OSJNBa0032G11.3 GTP-binding protein, Oryza sativa

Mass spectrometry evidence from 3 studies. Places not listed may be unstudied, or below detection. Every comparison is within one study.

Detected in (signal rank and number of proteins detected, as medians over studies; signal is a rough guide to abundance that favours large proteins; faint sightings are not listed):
leaf | no. 3500 of 7800 (3 studies, 1700 to 4500)
seed | no. 3600 of 6000 (1 study)

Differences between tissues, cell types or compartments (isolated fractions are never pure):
Oryza sativa; seed vs leaf: 3.2-fold lower (n=3)